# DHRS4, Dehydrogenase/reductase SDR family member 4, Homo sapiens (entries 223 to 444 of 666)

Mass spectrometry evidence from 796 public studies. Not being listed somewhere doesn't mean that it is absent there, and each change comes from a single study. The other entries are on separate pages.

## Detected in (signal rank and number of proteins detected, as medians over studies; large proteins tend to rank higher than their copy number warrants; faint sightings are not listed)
• MRC-5 cells  rank 2300 of 5900 (1 study)
• OV231 cells  rank 2500 of 7200 (1 study)
• LNCaP-abl cells  rank 1300 of 1900 (1 study)
• CuFi-5 cells  rank 1800 of 3700 (1 study)
• olfactory bulb  rank 1700 of 3300 (1 study)
• LP-1 cells  rank 2700 of 8100 (1 study)
• liver endothelial cells  rank 2800 of 8400 (1 study)
• right atrial appendage  rank 1900 of 3900 (1 study)
• iPS cells  rank 2500 of 6700 (2 studies, 2200 to 2700)
• CFPAC-1 cells  rank 1500 of 2300 (1 study)
• prostate cancer organoids  rank 2600 of 7100 (1 study)
• PC-3 cells  rank 2300 of 5800 (6 studies, 1300 to 3000)
• iPSC-derived cardiomyocytes  rank 2400 of 6300 (4 studies, 1500 to 3600)
• gastric cancer cell lines  rank 2700 of 7500 (1 study)
• kidney tubular epithelial cells  rank 2900 of 9200 (1 study)
• OE19 cells  rank 1700 of 3200 (1 study)
• RD cells  rank 2700 of 7700 (2 studies, 2100 to 3300)
• MCF10A cells  rank 2500 of 6800 (6 studies, 830 to 3900)
• U2OS cells  rank 2600 of 7400 (7 studies, 1300 to 3900)
• pelvis  rank 2300 of 5400 (1 study)
• SKOV3-IP1 cells  rank 2400 of 6300 (1 study)
• A549 cells  rank 2500 of 6700 (18 studies, middle half 2300 to 3300)
• naive T cells  rank 2300 of 5400 (1 study)
• lung endothelial cells  rank 2900 of 8500 (1 study)
• SNU-C5 cells (Homo sapiens with Escherichia coli)  rank 3000 of 9100 (1 study)
• HFFF2 cells (Homo sapiens with Human betaherpesvirus 5)  rank 2600 of 6800 (1 study)
• vertebra  rank 2400 of 5700 (1 study)
• craniopharyngioma  rank 1900 of 3600 (1 study)
• VCaP cells  rank 2600 of 7100 (1 study)
• iPSC-derived cardiac cells  rank 2600 of 6800 (1 study)
• induced pluripotent stem cells  rank 2800 of 7800 (12 studies, middle half 2300 to 3400)
• carotid atherosclerotic plaque  rank 2100 of 4400 (1 study)
• iPSC-derived midbrain progenitor cells  rank 2600 of 6700 (1 study)
• RT-112 cells  rank 1600 of 2600 (1 study)
• motor cortex  rank 1800 of 3000 (1 study)
• vertebra bone marrow  rank 2400 of 5400 (1 study)
• SK-OV-3 cells  rank 2200 of 4900 (2 studies, 1800 to 2600)
• A549-hACE2 cells  rank 2600 of 6700 (1 study)
• CD8+ CAR-T cells  rank 2500 of 6400 (1 study)
• A549-hACE2 cells (Homo sapiens with Severe acute respiratory syndrome coronavirus 2)  rank 2600 of 6700 (1 study)
• prefrontal cortex  rank 3000 of 8500 (1 study)
• A431 cells  rank 2900 of 8000 (2 studies, 2700 to 3100)
• skin-derived mast cells  rank 2100 of 4100 (1 study)
• SNU-C5 cells  rank 2900 of 8000 (1 study)
• JHOC-5 cells  rank 2300 of 5100 (1 study)
• intestinal epithelial cell monolayers  rank 2400 of 5500 (1 study)
• meninges  rank 1800 of 3100 (1 study)
• HK-2 cells (Homo sapiens with Severe acute respiratory syndrome coronavirus 2)  rank 2100 of 4300 (1 study)
• A2780 cells  rank 2800 of 7300 (3 studies, 1000 to 3100)
• thrombus  rank 1600 of 2300 (1 study)
• pancreatic β-like cell spheroids  rank 1600 of 2400 (1 study)
• Kasumi-1 cells  rank 2400 of 5200 (2 studies, 1800 to 2900)
• skull  rank 2300 of 5100 (1 study)
• CD4+CCR6+ T cells  rank 2300 of 5000 (1 study)
• bronchial epithelial cells (Homo sapiens with Severe acute respiratory syndrome-related coronavirus)  rank 2400 of 5400 (1 study)
• colon mucosa  rank 1900 of 3300 (3 studies, 1700 to 1900)
• endothelial cells  rank 2200 of 4300 (1 study)
• fibroblasts (Homo sapiens with Human betaherpesvirus 5)  rank 2700 of 6900 (1 study)
• T47D cells  rank 2500 of 5700 (4 studies, 1800 to 3600)
• HEK293 cells  rank 2700 of 6800 (27 studies, middle half 2200 to 3500)
• HepAD38 cells  rank 2200 of 4400 (1 study)
• embryoid bodies  rank 2800 of 7200 (1 study)
• olfactory neuroepithelial cells  rank 1800 of 2900 (1 study)
• lymphoma cell lines  rank 3200 of 9100 (1 study)
• intestine  rank 1700 of 2600 (1 study)
• SNU-387 cells  rank 2700 of 6300 (2 studies, 2100 to 3300)
• cancer cell lines  rank 2800 of 6900 (2 studies, 2600 to 3000)
• anterior lens capsule  rank 2500 of 5500 (1 study)
• A549-ACE2 cells (Homo sapiens with Severe acute respiratory syndrome coronavirus 2)  rank 2600 of 6000 (2 studies, 2300 to 2900)
• bone marrow mesenchymal stem cells  rank 2500 of 5500 (2 studies, 1700 to 3300)
• bronchial epithelial cells (Homo sapiens with Severe acute respiratory syndrome coronavirus 2)  rank 2500 of 5400 (1 study)
• SCC61 cells  rank 1900 of 3300 (1 study)
• HFFF-TERT fibroblasts (Homo sapiens with Human betaherpesvirus 5)  rank 2800 of 7000 (2 studies, 2300 to 3400)
• HPDE cells  rank 1700 of 2500 (1 study)
• pelvis bone marrow  rank 2500 of 5500 (1 study)
• giant cell tumor of bone cells  rank 2900 of 7000 (1 study)
• HGEK-16 gingival keratinocytes (Homo sapiens with Aggregatibacter actinomycetemcomitans)  rank 2000 of 3300 (1 study)
• frontal cortex  rank 2500 of 5500 (2 studies, 2300 to 2700)
• SK-MEL-28 cells  rank 2900 of 7000 (2 studies, 1700 to 4000)
• SW1990 cells  rank 2900 of 7000 (1 study)
• SEM cells  rank 3100 of 8100 (1 study)
• SK-MEL-147 cells  rank 3100 of 8000 (1 study)
• renal proximal tubular epithelial cells  rank 3000 of 7500 (1 study)
• Calu-3 cells  rank 3000 of 7400 (2 studies, 2800 to 3200)
• neuroepithelial stem cells  rank 2000 of 3200 (1 study)
• 3D bone model  rank 2000 of 3300 (1 study)
• THP-1 cells  rank 2600 of 5500 (8 studies, middle half 2400 to 3100)
• AGS cells  rank 2500 of 5300 (3 studies, 2300 to 3500)
• brain endothelial cells  rank 3200 of 8500 (1 study)
• A549-ACE2 cells  rank 2700 of 6000 (2 studies, 2200 to 3200)
• HEK293T cells  rank 2800 of 6300 (25 studies, middle half 2100 to 3000)
• CD8+ T cells  rank 1700 of 2500 (2 studies, 1500 to 2000)
• peripheral blood leukemia cells  rank 2600 of 5500 (1 study)
• PSN1 cells  rank 3300 of 8900 (1 study)
• HT-29 cells  rank 3200 of 8300 (4 studies, 2600 to 4500)
• HBEC3-KT cells  rank 2400 of 4600 (1 study)
• brain  rank 2500 of 5100 (3 studies, 1900 to 2800)
• HAP1 cells  rank 3000 of 7200 (7 studies, 2400 to 4300)
• N/TERT keratinocytes  rank 2400 of 4700 (1 study)
• Merkel cell carcinoma xenograft tumor (Homo sapiens with Mus musculus)  rank 3600 of 11000 (1 study)
• Tig120 fibroblasts  rank 2100 of 3500 (1 study)
• white matter  rank 2600 of 5200 (2 studies, 1900 to 3200)
• HMC3 cells  rank 3200 of 8100 (2 studies, 2200 to 4200)
• SD-1 cells  rank 2700 of 5700 (1 study)
• brainstem  rank 2200 of 4000 (1 study)
• kidney endothelial cells  rank 3300 of 8500 (1 study)
• HGEK-16 gingival keratinocytes (Homo sapiens with Aggregatibacter aphrophilus)  rank 2000 of 3300 (1 study)
• pancreatic stroma  rank 2600 of 5300 (1 study)
• granulosa cells  rank 2100 of 3400 (3 studies, 1500 to 2500)
• HUVEC  rank 3100 of 7500 (4 studies, 2200 to 4100)
• brown adipocytes  rank 2000 of 3100 (1 study)
• dental pulp stem cells  rank 2400 of 4400 (1 study)
• MDA-MB-231 cells  rank 2800 of 5900 (14 studies, middle half 1800 to 4000)
• ABC-1 cells  rank 2100 of 3300 (1 study)
• CD8+ T cell clones  rank 1900 of 2800 (1 study)
• MDA-MB-231-LM2 cells  rank 2700 of 5600 (1 study)
• brainstem organoids  rank 2000 of 3000 (1 study)
• MV4-11 cells  rank 3100 of 7400 (3 studies, 2400 to 3200)
• SNU-423 cells  rank 2900 of 6600 (1 study)
• liver sinusoidal endothelial cells  rank 3000 of 6800 (1 study)
• DKFZ-BT40 cells  rank 2700 of 5600 (1 study)
• CD4+ CAR-T cells  rank 2600 of 5100 (1 study)
• RPMI-8226 cells  rank 2900 of 6200 (2 studies, 2800 to 2900)
• OPM-2 cells  rank 3300 of 8100 (1 study)
• SK-N-SH cells (Homo sapiens with West Nile virus)  rank 2100 of 3200 (1 study)
• HGEK-16 gingival keratinocytes  rank 2000 of 3100 (1 study)
• cholangiocytes  rank 3100 of 7500 (1 study)
• KURAMOCHI cells  rank 2600 of 5100 (1 study)
• SK-N-SH cells  rank 2100 of 3300 (1 study)
• BT-549 cells  rank 3100 of 7000 (3 studies, 2000 to 3200)
• renal proximal tubular epithelial cells (Homo sapiens with BK polyomavirus)  rank 3200 of 7500 (1 study)
• mature monocyte-derived dendritic cells (Homo sapiens with human herpesvirus 2)  rank 2300 of 3800 (1 study)
• A549 cells (Homo sapiens with Influenza B virus)  rank 2700 of 5300 (1 study)
• cerebral cortex  rank 2800 of 5600 (3 studies, 2200 to 2800)
• olfactory mucosa  rank 2100 of 3300 (1 study)
• SUM159PT cells  rank 2800 of 5600 (3 studies, 1900 to 3500)
• dentate gyrus  rank 2600 of 4900 (1 study)
• stratum corneum  rank 2200 of 3500 (1 study)
• head and neck squamous cell carcinoma tumor  rank 3600 of 9200 (1 study)
• HL-60 cells  rank 2600 of 4800 (2 studies, 1800 to 3300)
• KMS-34 cells  rank 2500 of 4700 (1 study)
• myoblasts  rank 2200 of 3400 (1 study)
• T24 cells  rank 3300 of 7700 (2 studies, 3100 to 3500)
• SK-N-SH cells (Homo sapiens with Japanese encephalitis virus)  rank 2100 of 3200 (1 study)
• cerebral organoids  rank 3000 of 6500 (2 studies, 1500 to 4500)
• mammary xenograft tumor (Homo sapiens with Mus musculus)  rank 3400 of 8100 (1 study)
• internal thoracic artery endothelial cells  rank 2100 of 3000 (1 study)
• RPE1 cells  rank 2400 of 4200 (2 studies, 1800 to 3100)
• oral squamous cell carcinoma  rank 2500 of 4600 (1 study)
• WM239A cells  rank 3200 of 7200 (1 study)
• monocyte-derived mature dendritic cells (Homo sapiens with Human alphaherpesvirus 2)  rank 2300 of 3900 (1 study)
• SK-MEL-2 cells  rank 3000 of 6600 (1 study)
• SK-N-BE(2) cells  rank 3300 of 7600 (1 study)
• CaOV3 cells  rank 2700 of 5000 (1 study)
• honeycomb cyst airway  rank 2200 of 3500 (1 study)
• A375 cells  rank 3000 of 6100 (6 studies, 2400 to 4900)
• cardiac fibroblasts  rank 2400 of 3900 (1 study)
• HGEK-16 gingival keratinocytes (Homo sapiens with Aggregatibacter aphrophilus with Aggregatibacter actinomycetemcomitans)  rank 2200 of 3300 (1 study)
• endothelial colony forming cells  rank 3500 of 8300 (1 study)
• bone marrow plasma cells  rank 2400 of 3900 (1 study)
• Calu-3 cells (Homo sapiens with Severe acute respiratory syndrome coronavirus 2)  rank 3300 of 7400 (3 studies, 3100 to 3300)
• OCI-AML3 cells  rank 2800 of 5200 (2 studies, 2100 to 3400)
• blood platelets  rank 2300 of 3700 (2 studies, 1900 to 2800)
• A673 cells  rank 3100 of 6300 (1 study)
• ML-2 cells  rank 2900 of 5800 (1 study)
• SK-BR-3 cells  rank 2900 of 5700 (2 studies, 2000 to 3800)
• osteoblasts  rank 3200 of 7100 (1 study)
• ARPE-19 cells  rank 3100 of 6600 (2 studies, 2000 to 4200)
• MM.1S cells  rank 3000 of 5900 (5 studies, 2000 to 3500)
• iPSC-derived myoblasts  rank 2900 of 5700 (1 study)
• A549-ACE2 cells (Homo sapiens with Severe acute respiratory syndrome-related coronavirus)  rank 3000 of 5700 (1 study)
• HPNE cells  rank 2800 of 4900 (1 study)
• AML blasts  rank 3000 of 5800 (2 studies, 1900 to 4100)
• lung adenocarcinoma cells  rank 3300 of 7100 (2 studies, 3000 to 3700)
• Ramos cells  rank 2900 of 5500 (4 studies, 2700 to 3500)
• myoblasts (Homo sapiens with Zika virus)  rank 2300 of 3300 (1 study)
• IGROV1 cells  rank 2800 of 5200 (1 study)
• tumor pericytes  rank 3000 of 5600 (1 study)
• CD4+ T cells  rank 3500 of 7700 (2 studies, 2100 to 5000)
• Huh7 xenograft tumor (Homo sapiens with Mus musculus)  rank 2700 of 4400 (1 study)
• AsPC-1 cells  rank 2500 of 4000 (3 studies, 1400 to 3200)
• aortic smooth muscle cells  rank 2900 of 5300 (1 study)
• osteosarcoma cells  rank 3400 of 7100 (1 study)
• lentoid bodies  rank 3800 of 8700 (1 study)
• THP-1 cells (Homo sapiens with Semliki Forest virus)  rank 2800 of 4900 (1 study)
• iPSC-derived retinal pigment epithelium  rank 3500 of 7600 (1 study)
• Panc-1 cells  rank 3600 of 7800 (3 studies, 3300 to 4200)
• coronary artery smooth muscle cells  rank 2500 of 3800 (1 study)
• stem cell-derived cardiomyocyte aggregates  rank 2600 of 4000 (1 study)
• cerebellum  rank 2500 of 3700 (1 study)
• DU145 cells  rank 3200 of 6200 (2 studies, 3100 to 3400)
• Caco-2 cells  rank 3200 of 6000 (4 studies, 2300 to 4700)
• induced neurons  rank 3600 of 7600 (3 studies, 3000 to 4200)
• U1 cells (Homo sapiens with Human immunodeficiency virus 1)  rank 3300 of 6400 (1 study)
• peripheral blood AML blasts  rank 3100 of 5500 (1 study)
• K029A cells  rank 3300 of 6300 (1 study)
• temporal cortex  rank 2900 of 4800 (2 studies, 2500 to 3300)
• K562 cells  rank 3500 of 7000 (11 studies, middle half 3200 to 4000)
• HCT116 cells  rank 3400 of 6700 (13 studies, middle half 3200 to 3700)
• MOLT-4 cells  rank 3100 of 5600 (2 studies, 2700 to 3500)
• iPSC-derived neurons  rank 3600 of 7500 (2 studies, 2900 to 4400)
• cultured cancer cells  rank 3800 of 8300 (1 study)
• skull bone marrow  rank 2800 of 4300 (1 study)
• CD34+ bone marrow cells  rank 2700 of 4100 (1 study)
• Hep3B2.1-7 cells  rank 3400 of 6600 (1 study)
• dermal lymphatic endothelial cells  rank 2900 of 4600 (1 study)
• transplanted colon organoids  rank 2900 of 4700 (1 study)
• stem cell-derived islets  rank 2900 of 4700 (1 study)
• cultured adipocytes  rank 3300 of 6000 (1 study)
• monocyte-derived mature dendritic cells  rank 2700 of 3900 (1 study)
• lung microvascular endothelial cells  rank 2900 of 4600 (1 study)
• Ewing sarcoma cells  rank 3700 of 7300 (1 study)
• ES-2 cells  rank 3000 of 4800 (1 study)
• cortical organoids  rank 3000 of 4900 (1 study)
• D283 Med cells  rank 4200 of 9600 (1 study)
• T2 cells  rank 3000 of 4700 (1 study)
• monocyte-derived mature dendritic cells (Homo sapiens with Human alphaherpesvirus 1)  rank 2700 of 3900 (1 study)
• MEL202 R625G-DEG cells  rank 3800 of 7900 (1 study)
• ME-1 cells  rank 3300 of 5800 (1 study)
• DKFZ-BT66 cells  rank 3300 of 5700 (1 study)
• Hs 578T cells  rank 3400 of 5800 (1 study)
• H9 embryonic stem cells  rank 3000 of 4600 (1 study)